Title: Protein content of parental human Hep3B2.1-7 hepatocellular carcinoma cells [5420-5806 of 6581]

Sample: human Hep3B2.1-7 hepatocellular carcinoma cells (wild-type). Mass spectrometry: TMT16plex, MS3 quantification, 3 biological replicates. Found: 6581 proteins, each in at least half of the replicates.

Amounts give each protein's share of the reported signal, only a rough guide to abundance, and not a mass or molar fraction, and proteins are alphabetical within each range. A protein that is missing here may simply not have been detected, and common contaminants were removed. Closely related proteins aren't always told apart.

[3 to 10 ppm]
• ABHD13 (Protein ABHD13)
• ABL2 (Tyrosine-protein kinase ABL2)
• ACP6 (Lysophosphatidic acid phosphatase type 6)
• ADGRL2 (Adhesion G protein-coupled receptor L2)
• AFF4 (AF4/FMR2 family member 4)
• AHCYL2 (Adenosylhomocysteinase 3)
• ALKBH3 (Alpha-ketoglutarate-dependent dioxygenase alkB homolog 3)
• ANAPC16 (Anaphase-promoting complex subunit 16)
• ANAPC4 (Anaphase-promoting complex subunit 4)
• AP3S2 (AP-3 complex subunit sigma-2)
• APTX (Aprataxin)
• ARB2A (Cotranscriptional regulator ARB2A)
• ARHGAP21 (Rho GTPase-activating protein 21)
• ARHGAP45 (Rho GTPase-activating protein 45)
• ARK2N (Protein ARK2N)
• ARL15 (ADP-ribosylation factor-like protein 15)
• ARL6IP1 (ADP-ribosylation factor-like protein 6-interacting protein 1)
• ASF1A (Histone chaperone ASF1A)
• ASF1B (Histone chaperone ASF1B)
• ATF7 (Cyclic AMP-dependent transcription factor ATF-7)
• ATF7IP (Activating transcription factor 7-interacting protein 1)
• ATG101 (Autophagy-related protein 101)
• ATG2B (Autophagy-related protein 2 homolog B)
• ATP11A (Phospholipid-transporting ATPase IH)
• ATP11B (Phospholipid-transporting ATPase IF)
• ATPAF1 (ATP synthase mitochondrial F1 complex assembly factor 1)
• ATXN1L (Ataxin-1-like)
• AUH (Methylglutaconyl-CoA hydratase, mitochondrial)
• B4GALT3 (Beta-1,4-galactosyltransferase 3)
• B4GALT7 (Beta-1,4-galactosyltransferase 7)
• BAG5 (BAG family molecular chaperone regulator 5)
• BAK1 (Bcl-2 homologous antagonist/killer)
• BCL10 (B-cell lymphoma/leukemia 10)
• BET1L (BET1-like protein)
• BLTP2 (Bridge-like lipid transfer protein family member 2)
• BMI1 (Polycomb complex protein BMI-1)
• BMP2K (BMP-2-inducible protein kinase)
• BOLA1 (BolA-like protein 1)
• BPGM (Bisphosphoglycerate mutase)
• BRMS1 (Breast cancer metastasis-suppressor 1)
• BTN3A3 (Butyrophilin subfamily 3 member A3)
• C18orf21 (UPF0711 protein C18orf21)
• C1GALT1C1 (C1GALT1-specific chaperone 1)
• C2orf72 (Uncharacterized protein C2orf72)
• C4A (Complement C4-A)
• CA2 (Carbonic anhydrase 2)
• CABIN1 (Calcineurin-binding protein cabin-1)
• CALCOCO1 (Calcium-binding and coiled-coil domain-containing protein 1)
• CCDC102A (Coiled-coil domain-containing protein 102A)
• CCDC85C (Coiled-coil domain-containing protein 85C)
• CCM2 (Cerebral cavernous malformations 2 protein)
• CCNY (Cyclin-Y)
• CCPG1 (Cell cycle progression protein 1)
• CD320 (CD320 antigen)
• CD74 (HLA class II histocompatibility antigen gamma chain)
• CD81 (CD81 antigen)
• CD82 (CD82 antigen)
• CDC25C (M-phase inducer phosphatase 3)
• CDC34 (Ubiquitin-conjugating enzyme E2 R1)
• CDK16 (Cyclin-dependent kinase 16)
• CDKN1C (Cyclin-dependent kinase inhibitor 1C)
• CDS2 (Phosphatidate cytidylyltransferase 2)
• CENPE (Centromere-associated protein E)
• CENPT (Centromere protein T)
• CEP78 (Centrosomal protein of 78 kDa)
• CETN3 (Centrin-3)
• CHFR (E3 ubiquitin-protein ligase CHFR)
• CHURC1 (Protein Churchill)
• CIC (Protein capicua homolog)
• CIZ1 (Cip1-interacting zinc finger protein)
• CKLF (Chemokine-like factor)
• CLN3 (Battenin)
• COL1A1 (Collagen alpha-1(I) chain)
• COMMD1 (COMM domain-containing protein 1)
• COQ3 (Ubiquinone biosynthesis O-methyltransferase, mitochondrial)
• CP (Ceruloplasmin)
• CREB5 (Cyclic AMP-responsive element-binding protein 5)
• CRIM1 (Cysteine-rich motor neuron 1 protein)
• CRTC2 (CREB-regulated transcription coactivator 2)
• CRYBG3 (Very large A-kinase anchor protein)
• CUTC (Copper homeostasis protein cutC homolog)
• CYFIP2 (Cytoplasmic FMR1-interacting protein 2)
• CYRIA (CYFIP-related Rac1 interactor A)
• D2HGDH (D-2-hydroxyglutarate dehydrogenase, mitochondrial)
• DCAF1 (DDB1- and CUL4-associated factor 1)
• DCP1B (mRNA-decapping enzyme 1B)
• DDO (D-aspartate oxidase)
• DENND5B (DENN domain-containing protein 5B)
• DERL2 (Derlin-2)
• DGAT1 (Diacylglycerol O-acyltransferase 1)
• DHX32 (Putative pre-mRNA-splicing factor ATP-dependent RNA helicase DHX32)
• DLG4 (Disks large homolog 4)
• DMXL2 (DmX-like protein 2)
• DOCK4 (Dedicator of cytokinesis protein 4)
• DPH2 (2-(3-amino-3-carboxypropyl)histidine synthase subunit 2)
• DPH5 (Diphthine methyl ester synthase)
• DTNBP1 (Dysbindin)
• E2F4 (Transcription factor E2F4)
• EAPP (E2F-associated phosphoprotein)
• EDEM2 (ER degradation-enhancing alpha-mannosidase-like protein 2)
• EDRF1 (Erythroid differentiation-related factor 1)
• EEF1AKMT2 (EEF1A lysine methyltransferase 2)
• EFNA1 (Ephrin-A1)
• EOGT (EGF domain-specific O-linked N-acetylglucosamine transferase)
• EPS8L3 (Epidermal growth factor receptor kinase substrate 8-like protein 3)
• ERI1 (3'-5' exoribonuclease 1)
• EVI5 (Ecotropic viral integration site 5 protein homolog)
• EXOG (Nuclease EXOG, mitochondrial)
• EXT2 (Exostosin-2)
• FAM177A1 (Protein FAM177A1)
• FAM83H (Protein FAM83H)
• FBXO4 (F-box only protein 4)
• FHL1 (Four and a half LIM domains protein 1)
• FKRP (Ribitol 5-phosphate transferase FKRP)
• FOSL1 (Fos-related antigen 1)
• FOXO1 (Forkhead box protein O1)
• FRMD4A (FERM domain-containing protein 4A)
• FRMD6 (FERM domain-containing protein 6)
• FTCD (Formimidoyltransferase-cyclodeaminase)
• GALNS (N-acetylgalactosamine-6-sulfatase)
• GALNT3 (Polypeptide N-acetylgalactosaminyltransferase 3)
• GBP2 (Guanylate-binding protein 2)
• GJA1 (Gap junction alpha-1 protein)
• GLRX (Glutaredoxin-1)
• GLTP (Glycolipid transfer protein)
• GLTPD2 (Glycolipid transfer protein domain-containing protein 2)
• GMNN (Geminin)
• GNA12 (Guanine nucleotide-binding protein subunit alpha-12)
• GNPDA2 (Glucosamine-6-phosphate deaminase 2)
• GOLM2 (Protein GOLM2)
• GON7 (EKC/KEOPS complex subunit GON7)
• GORASP1 (Golgi reassembly-stacking protein 1)
• GPRIN1 (G protein-regulated inducer of neurite outgrowth 1)
• GRB10 (Growth factor receptor-bound protein 10)
• GXYLT1 (Glucoside xylosyltransferase 1)
• HIKESHI (Protein Hikeshi)
• HINT3 (Adenosine 5'-monophosphoramidase HINT3)
• HLA-E (HLA class I histocompatibility antigen, alpha chain E)
• HMGA1 (High mobility group protein HMG-I/HMG-Y)
• HMGN5 (High mobility group nucleosome-binding domain-containing protein 5)
• HNF1A (Hepatocyte nuclear factor 1-alpha)
• HNRNPA1L2 (Heterogeneous nuclear ribonucleoprotein A1-like 2)
• HSBP1 (Heat shock factor-binding protein 1)
• IAH1 (Isoamyl acetate-hydrolyzing esterase 1 homolog)
• IBTK (Inhibitor of Bruton tyrosine kinase)
• IFT25 (Intraflagellar transport protein 25 homolog)
• IGF2 (Insulin-like growth factor 2)
• IGFBP7 (Insulin-like growth factor-binding protein 7)
• IL17RA (Interleukin-17 receptor A)
• INTS12 (Integrator complex subunit 12)
• INTS2 (Integrator complex subunit 2)
• IRAK1 (Interleukin-1 receptor-associated kinase 1)
• IRAK4 (Interleukin-1 receptor-associated kinase 4)
• IRF2BPL (Probable E3 ubiquitin-protein ligase IRF2BPL)
• JUND (Transcription factor JunD)
• KANSL1 (KAT8 regulatory NSL complex subunit 1)
• KATNB1 (Katanin p80 WD40 repeat-containing subunit B1)
• KCTD3 (BTB/POZ domain-containing protein KCTD3)
• KDM4A (Lysine-specific demethylase 4A)
• KMT2B (Histone-lysine N-methyltransferase 2B)
• KTI12 (Protein KTI12 homolog)
• LENG1 (Leukocyte receptor cluster member 1)
• LETMD1 (LETM1 domain-containing protein 1)
• LIAS (Lipoyl synthase, mitochondrial)
• LIMK2 (LIM domain kinase 2)
• LRIF1 (Ligand-dependent nuclear receptor-interacting factor 1)
• LTBP1 (Latent-transforming growth factor beta-binding protein 1)
• LYRM7 (Complex III assembly factor LYRM7)
• MAFF (Transcription factor MafF)
• MAN2B2 (Epididymis-specific alpha-mannosidase)
• MARF1 (Meiosis regulator and mRNA stability factor 1)
• MBIP (MAP3K12-binding inhibitory protein 1)
• MBTPS2 (Membrane-bound transcription factor site-2 protease)
• MEAK7 (MTOR-associated protein MEAK7)
• MED13 (Mediator of RNA polymerase II transcription subunit 13)
• MEF2D (Myocyte-specific enhancer factor 2D)
• MEN1 (Menin)
• METTL14 (N(6)-adenosine-methyltransferase non-catalytic subunit METTL14)
• METTL15 (12S rRNA N(4)-cytidine methyltransferase METTL15)
• MGRN1 (E3 ubiquitin-protein ligase MGRN1)
• MICB (MHC class I polypeptide-related sequence B)
• MITF (Microphthalmia-associated transcription factor)
• MMADHC (Cobalamin trafficking protein CblD)
• MMS22L (Protein MMS22-like)
• MOB2 (MOB kinase activator 2)
• MPV17L2 (Mpv17-like protein 2)
• MPZL2 (Myelin protein zero-like protein 2)
• MRPL34 (Large ribosomal subunit protein bL34m)
• MRPS10 (Small ribosomal subunit protein uS10m)
• MRPS21 (Small ribosomal subunit protein bS21m)
• MTMR10 (Myotubularin-related protein 10)
• MTMR2 (Phosphatidylinositol-3,5-bisphosphate 3-phosphatase MTMR2)
• MTNAP1 (Mitochondrial nucleoid-associated protein 1)
• N4BP1 (NEDD4-binding protein 1)
• NAA40 (N-alpha-acetyltransferase 40)
• NAGA (Alpha-N-acetylgalactosaminidase)
• NARF (Nuclear prelamin A recognition factor)
• NAT14 (Probable N-acetyltransferase 14)
• NAV2 (Neuron navigator 2)
• NBR1 (Next to BRCA1 gene 1 protein)
• NCALD (Neurocalcin-delta)
• NCOA3 (Nuclear receptor coactivator 3)
• NDUFAF5 (Arginine-hydroxylase NDUFAF5, mitochondrial)
• NFAT5 (Nuclear factor of activated T-cells 5)
• NFIX (Nuclear factor 1 X-type)
• NKAPD1 (Uncharacterized protein NKAPD1)
• NMRAL1 (NmrA-like family domain-containing protein 1)
• NOL3 (Nucleolar protein 3)
• NOPCHAP1 (NOP protein chaperone 1)
• NT5C3B (7-methylguanosine phosphate-specific 5'-nucleotidase)
• NUDT11 (Diphosphoinositol polyphosphate phosphohydrolase 3-beta)
• NXT2 (NTF2-related export protein 2)
• OCC1 (Overexpressed in colon carcinoma 1 protein)
• ORAI1 (Calcium release-activated calcium channel protein 1)
• OSBPL6 (Oxysterol-binding protein-related protein 6)
• PABIR1 (PPP2R1A-PPP2R2A-interacting phosphatase regulator 1)
• PAM (Peptidyl-glycine alpha-amidating monooxygenase)
• PCDHGB2 (Protocadherin gamma-B2)
• PGS1 (CDP-diacylglycerol--glycerol-3-phosphate 3-phosphatidyltransferase, mitochondrial)
• PHAF1 (Phagosome assembly factor 1)
• PHC3 (Polyhomeotic-like protein 3)
• PHKA1 (Phosphorylase b kinase regulatory subunit alpha, skeletal muscle isoform)
• PIEZO1 (Piezo-type mechanosensitive ion channel component 1)
• PIKFYVE (1-phosphatidylinositol 3-phosphate 5-kinase)
• PIMREG (Protein PIMREG)
• PINX1 (PIN2/TERF1-interacting telomerase inhibitor 1)
• PITPNM1 (Membrane-associated phosphatidylinositol transfer protein 1)
• PKNOX1 (Homeobox protein PKNOX1)
• PLAUR (Urokinase plasminogen activator surface receptor)
• PLEKHF2 (Pleckstrin homology domain-containing family F member 2)
• PLSCR1 (Phospholipid scramblase 1)
• PLXNB1 (Plexin-B1)
• PMS2 (Mismatch repair endonuclease PMS2)
• POLG (DNA polymerase subunit gamma-1)
• POLR3F (DNA-directed RNA polymerase III subunit RPC6)
• POM121 (Nuclear envelope pore membrane protein POM 121)
• POM121C (Nuclear envelope pore membrane protein POM 121C)
• PPIC (Peptidyl-prolyl cis-trans isomerase C)
• PPP1R14B (Protein phosphatase 1 regulatory subunit 14B)
• PPP2CB (Serine/threonine-protein phosphatase 2A catalytic subunit beta isoform)
• PPP2R5B (Serine/threonine-protein phosphatase 2A 56 kDa regulatory subunit beta isoform)
• PRKACB (cAMP-dependent protein kinase catalytic subunit beta)
• PRMT7 (Protein arginine N-methyltransferase 7)
• PROS1 (Vitamin K-dependent protein S)
• PSMG4 (Proteasome assembly chaperone 4)
• PTCD2 (Pentatricopeptide repeat-containing protein 2, mitochondrial)
• PTTG1IP (Pituitary tumor-transforming gene 1 protein-interacting protein)
• PUSL1 (tRNA pseudouridine synthase-like 1)
• PWWP2A (PWWP domain-containing protein 2A)
• PXK (PX domain-containing protein kinase-like protein)
• PYGO2 (Pygopus homolog 2)
• R3HDM1 (R3H domain-containing protein 1)
• RAB11B (Ras-related protein Rab-11B)
• RAB17 (Ras-related protein Rab-17)
• RAB24 (Ras-related protein Rab-24)
• RAB27B (Ras-related protein Rab-27B)
• RAP1GAP (Rap1 GTPase-activating protein 1)
• RBL1 (Retinoblastoma-like protein 1)
• RCCD1 (RCC1 domain-containing protein 1)
• RELB (Transcription factor RelB)
• REXO1 (RNA exonuclease 1 homolog)
• RGPD5 (RANBP2-like and GRIP domain-containing protein 5/6)
• RIGI (Antiviral innate immune response receptor RIG-I)
• RILPL1 (RILP-like protein 1)
• RIMOC1 (RAB7A-interacting MON1-CCZ1 complex subunit 1)
• RLIG1 (RNA ligase 1)
• RP9 (Retinitis pigmentosa 9 protein)
• RPP25L (Ribonuclease P protein subunit p25-like protein)
• RPP38 (Ribonuclease P protein subunit p38)
• RSPRY1 (RING finger and SPRY domain-containing protein 1)
• SAP30 (Histone deacetylase complex subunit SAP30)
• SAR1B (Small COPII coat GTPase SAR1B)
• SCAP (Sterol regulatory element-binding protein cleavage-activating protein)
• SCNM1 (Sodium channel modifier 1)
• SCYL3 (Protein-associating with the carboxyl-terminal domain of ezrin)
• SH3BP1 (SH3 domain-binding protein 1)
• SIK2 (Serine/threonine-protein kinase SIK2)
• SIRT2 (NAD-dependent protein deacetylase sirtuin-2)
• SLC19A1 (Reduced folate transporter)
• SLC25A16 (Solute carrier family 25 member 16)
• SLC25A20 (Mitochondrial carnitine/acylcarnitine carrier protein)
• SLC27A3 (Long-chain fatty acid transport protein 3)
• SLC30A1 (Proton-coupled zinc antiporter SLC30A1)
• SLC30A5 (Proton-coupled zinc antiporter SLC30A5)
• SLC35A4 (SLC35A4 upstream open reading frame protein)
• SLC38A2 (Sodium-coupled neutral amino acid symporter 2)
• SLC39A1 (Zinc transporter ZIP1)
• SLC39A7 (Zinc transporter SLC39A7)
• SLC46A1 (Proton-coupled folate transporter)
• SLC4A4 (Electrogenic sodium bicarbonate cotransporter 1)
• SLFN11 (Schlafen family member 11)
• SLIT3 (Slit homolog 3 protein)
• SMAD2 (Mothers against decapentaplegic homolog 2)
• SMG7 (Nonsense-mediated mRNA decay factor SMG7)
• SMIM13 (Small integral membrane protein 13)
• SMPD1 (Sphingomyelin phosphodiesterase)
• SNX24 (Sorting nexin-24)
• SNX7 (Sorting nexin-7)
• SOX13 (Transcription factor SOX-13)
• SP110 (Sp110 nuclear body protein)
• SP2 (Transcription factor Sp2)
• SP4 (Transcription factor Sp4)
• SPATA20 (Spermatogenesis-associated protein 20)
• SPG11 (Spatacsin)
• SPRYD7 (SPRY domain-containing protein 7)
• SRGAP1 (SLIT-ROBO Rho GTPase-activating protein 1)
• SS18L1 (Calcium-responsive transactivator)
• STARD3NL (STARD3 N-terminal-like protein)
• STK3 (Serine/threonine-protein kinase 3)
• STRADA (STE20-related kinase adapter protein alpha)
• STX2 (Syntaxin-2)
• SUPT4H1 (Transcription elongation factor SPT4)
• SYNE3 (Nesprin-3)
• TANC2 (Protein TANC2)
• TANGO6 (Transport and Golgi organization protein 6 homolog)
• TAOK2 (Serine/threonine-protein kinase TAO2)
• TARS3 (Threonine--tRNA ligase 2, cytoplasmic)
• TCF4 (Transcription factor 4)
• TJP3 (Tight junction protein ZO-3)
• TLCD3A (TLC domain-containing protein 3A)
• TLK1 (Serine/threonine-protein kinase tousled-like 1)
• TMBIM6 (Bax inhibitor 1)
• TMEM120A (Transmembrane protein 120A)
• TMEM177 (Transmembrane protein 177)
• TMEM259 (Membralin)
• TMEM59 (Transmembrane protein 59)
• TMPPE (Transmembrane protein with metallophosphoesterase domain)
• TNFRSF12A (Tumor necrosis factor receptor superfamily member 12A)
• TOM1L2 (TOM1-like protein 2)
• TOP3A (DNA topoisomerase 3-alpha)
• TOR1A (Torsin-1A)
• TP53 (Cellular tumor antigen p53)
• TRABD (TraB domain-containing protein)
• TRADD (Tumor necrosis factor receptor type 1-associated DEATH domain protein)
• TRAF3IP1 (TRAF3-interacting protein 1)
• TRAPPC11 (Trafficking protein particle complex subunit 11)
• TRAPPC5 (Trafficking protein particle complex subunit 5)
• TRIM11 (E3 ubiquitin-protein ligase TRIM11)
• TRIM16 (Tripartite motif-containing protein 16)
• TRIM32 (E3 ubiquitin-protein ligase TRIM32)
• TRIM55 (Tripartite motif-containing protein 55)
• TRMT10A (tRNA methyltransferase 10 homolog A)
• TRMT11 (tRNA (guanine(10)-N(2))-methyltransferase TRMT11)
• TSC1 (Hamartin)
• TSEN34 (tRNA-splicing endonuclease subunit Sen34)
• TSEN54 (tRNA-splicing endonuclease subunit Sen54)
• TSR2 (Pre-rRNA-processing protein TSR2 homolog)
• TTC13 (Tetratricopeptide repeat protein 13)
• TTC14 (Tetratricopeptide repeat protein 14)
• TTC28 (Tetratricopeptide repeat protein 28)
• TTC39C (Tetratricopeptide repeat protein 39C)
• TTI2 (TELO2-interacting protein 2)
• TTLL4 (Tubulin monoglutamylase TTLL4)
• TUBA8 (Tubulin alpha-8 chain)
• TUT1 (Speckle targeted PIP5K1A-regulated poly(A) polymerase)
• TXNL4B (Thioredoxin-like protein 4B)
• TYW1B (S-adenosyl-L-methionine-dependent tRNA 4-demethylwyosine synthase TYW1B)
• UBA7 (Ubiquitin-like modifier-activating enzyme 7)
• UBAP1 (Ubiquitin-associated protein 1)
• UBE2A (Ubiquitin-conjugating enzyme E2 A)
• UBE2E2 (Ubiquitin-conjugating enzyme E2 E2)
• UGCG (Ceramide glucosyltransferase)
• UGT2B4 (UDP-glucuronosyltransferase 2B4)
• UHRF2 (E3 ubiquitin-protein ligase UHRF2)
• UNC119 (Protein unc-119 homolog A)
• USF2 (Upstream stimulatory factor 2)
• USP6NL (USP6 N-terminal-like protein)
• VAMP3 (Vesicle-associated membrane protein 3)
• VLDLR (Very low-density lipoprotein receptor)
• VPS8 (Vacuolar protein sorting-associated protein 8 homolog)
• WDR53 (WD repeat-containing protein 53)
• WDR59 (GATOR2 complex protein WDR59)
• WRN (Bifunctional 3'-5' exonuclease/ATP-dependent helicase WRN)
• ZBTB11 (Zinc finger and BTB domain-containing protein 11)
• ZFAND1 (AN1-type zinc finger protein 1)
• ZHX3 (Zinc fingers and homeoboxes protein 3)
• ZKSCAN8 (Zinc finger protein with KRAB and SCAN domains 8)
• ZNF146 (Zinc finger protein OZF)
• ZNF189 (Zinc finger protein 189)
• ZNF280C (Zinc finger protein 280C)
• ZNF280D (Zinc finger protein 280D)
• ZNF580 (Zinc finger protein 580)
• ZNF771 (Zinc finger protein 771)
• ZSCAN18 (Zinc finger and SCAN domain-containing protein 18)
• ZSWIM8 (Zinc finger SWIM domain-containing protein 8)
• ZWILCH (Protein zwilch homolog)
• ZYG11B (Protein zyg-11 homolog B)